Eif5a (Eukaryotic translation initiation factor 5A-1), Rattus norvegicus

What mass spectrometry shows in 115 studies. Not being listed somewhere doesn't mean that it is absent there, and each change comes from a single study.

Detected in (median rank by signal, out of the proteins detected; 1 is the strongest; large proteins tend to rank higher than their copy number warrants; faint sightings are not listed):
• RCS cells; rank 46 of 3400 (1 study)
• spleen; rank 49 of 2600 (1 study)
• heart primordium; rank 100 of 7200 (1 study)
• cardiac fibroblasts; rank 73 of 2800 (1 study)
• INS-1 832/13 cells; rank 86 of 3200 (1 study)
• primitive heart tube; rank 140 of 7100 (1 study)
• thymus; rank 110 of 3800 (1 study)
• glomerulus; rank 150 of 6200 (1 study)
• PC12 cells; rank 120 of 3600 (3 studies, 86 to 170)
• submandibular gland; rank 150 of 4700 (1 study)
• testis; rank 120 of 3000 (4 studies, 65 to 260)
• INS-1 cells; rank 150 of 5000 (1 study)
• cortical neurons; rank 130 of 3300 (2 studies, 110 to 150)
• cultured neuronal cells; rank 180 of 6300 (1 study)
• astrocytes; rank 110 of 2200 (2 studies, 85 to 140)
• lung; rank 170 of 5100 (3 studies, 160 to 510)
• kidney tubules; rank 190 of 5900 (1 study)
• NR8383 cells; rank 150 of 3700 (2 studies, 98 to 200)
• INS-1E cells; rank 200 of 6300 (2 studies, 170 to 230)
• ovary; rank 130 of 2400 (1 study)
• primary hepatocytes; rank 150 of 2200 (1 study)
• prostate; rank 220 of 3900 (1 study)
• cardiomyocytes; rank 220 of 3500 (4 studies, 91 to 590)
• kidney; rank 240 of 4000 (6 studies, 160 to 910)
• liver microtissues; rank 120 of 880 (1 study)
• right atrium; rank 330 of 5700 (1 study)
• left atrium; rank 350 of 5600 (1 study)
• oligodendrocyte precursor cells; rank 280 of 3400 (1 study)
• bone marrow mesenchymal stromal cells; rank 410 of 7300 (1 study)
• left ventricle; rank 360 of 5400 (1 study)
• C6 cells; rank 160 of 1100 (2 studies, 120 to 200)
• skeletal muscle; rank 250 of 2600 (2 studies, 130 to 380)
• heart ventricle; rank 250 of 2100 (1 study)
• liver; rank 290 of 2700 (12 studies, middle half 220 to 420)
• right ventricle; rank 320 of 3200 (2 studies, 310 to 330)
• cerebellar white matter; rank 400 of 4900 (1 study)
• NR8383 macrophages; rank 210 of 1300 (1 study)
• muscle; rank 220 of 1400 (1 study)
• medial amygdala; rank 400 of 4500 (1 study)
• colon; rank 260 of 1800 (1 study)
• brain; rank 350 of 3200 (9 studies, middle half 260 to 500)
• cerebellum molecular layer; rank 480 of 5100 (1 study)
• hippocampus; rank 450 of 4400 (9 studies, middle half 380 to 720)
• frontal cortex; rank 530 of 5800 (2 studies, 150 to 900)
• spinal cord; rank 530 of 5500 (4 studies, 350 to 660)
• blood; rank 270 of 1400 (1 study)
• neocortex; rank 430 of 3300 (1 study)
• lateral septum; rank 480 of 3800 (1 study)
• urine; rank 340 of 1900 (1 study)
• heart left ventricle; rank 460 of 3300 (5 studies, 230 to 690)
• plantaris muscle; rank 280 of 1100 (1 study)
• medial prefrontal cortex; rank 550 of 4500 (1 study)
• heart; rank 400 of 2100 (13 studies, middle half 250 to 520)
• nucleus accumbens; rank 700 of 5900 (2 studies, 680 to 720)
• atrial cardiomyocytes; rank 660 of 4400 (1 study)
• neurointermediate lobe of pituitary; rank 910 of 7400 (2 studies, 480 to 1300)
• bronchoalveolar lavage fluid; rank 360 of 1100 (1 study)
• visual cortex; rank 500 of 1900 (1 study)
• cerebral cortex; rank 720 of 3900 (1 study)
• spinal dorsal horn; rank 490 of 1700 (1 study)
• gastrocnemius muscle; rank 250 of 400 (1 study)
• retina; rank 340 of 690 (1 study)
• cardiomyocyte-neuron co-culture; rank 700 of 2500 (1 study)
• cochlea; rank 630 of 2000 (1 study)
• trigeminal ganglion; rank 1000 of 4800 (1 study)
• biotube graft; rank 790 of 1600 (1 study)
• Sertoli cells; rank 1800 of 4400 (1 study)
• spermatids; rank 2100 of 4200 (1 study)
• spermatocytes; rank 2400 of 4300 (1 study)

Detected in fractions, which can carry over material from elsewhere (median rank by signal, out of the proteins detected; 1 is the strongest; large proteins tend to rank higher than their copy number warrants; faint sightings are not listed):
• INS-1E cells, cytoplasm; rank 59 of 6800 (1 study)
• cultured neuronal cells, culture medium; rank 180 of 2900 (1 study)
• PC12 cells, culture medium; rank 150 of 1600 (2 studies, 140 to 150)
• outer renal cortex, depleted of abundant proteins; rank 160 of 1500 (1 study)
• NR8383 cells, culture medium; rank 92 of 450 (1 study)
• NR8383 macrophages, culture medium; rank 100 of 540 (1 study)
• juxtamedullary renal cortex, depleted of abundant proteins; rank 170 of 1500 (1 study)
• C6 cells, culture medium; rank 120 of 630 (1 study)
• right ventricle, mitochondria; rank 300 of 2500 (1 study)
• primary hepatocytes, culture medium; rank 160 of 720 (1 study)
• spleen, extracellular matrix extract; rank 140 of 480 (1 study)
• prefrontal cortex, cytosol; rank 220 of 1200 (2 studies)
• INS-1E cells, membranes; rank 790 of 9300 (1 study)
• prefrontal cortex, synaptosomes; rank 420 of 1800 (1 study)
• cultured neurons, membranes; rank 490 of 2300 (1 study)
• striatum, membranes; rank 590 of 2400 (1 study)
• hippocampus, synaptoneurosomes; rank 790 of 3800 (1 study)
• frontal cortex, synaptosomes; rank 1100 of 6700 (1 study)
• INS-1E cells, nucleus; rank 1800 of 9300 (1 study)

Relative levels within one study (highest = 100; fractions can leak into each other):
• fractions of INS-1E cells: cytoplasm 100, whole 29, membranes 5, nucleus 2

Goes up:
• membrane-enriched fraction of rat L6 myoblast cell line differentiated into myotubes | 3 days of differentiation vs undifferentiated myoblasts | 1.5x (n=3)
• membrane-enriched fraction of rat L6 myoblast cell line differentiated into myotubes | 7-day myotubes vs undifferentiated myoblasts | 1.7x (n=3)

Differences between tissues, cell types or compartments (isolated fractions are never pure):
• Rattus norvegicus brain | synaptic vesicle fraction vs synaptosome fraction | 2.8x lower (n=3)
• Rattus norvegicus INS-1E cells | cytoplasm vs total lysate | 2.7x higher (n=3)
• Rattus norvegicus INS-1E cells | membrane fraction vs total lysate | 6.1x lower (n=3)
• Rattus norvegicus INS-1E cells | nucleus vs total lysate | 12x lower (n=3)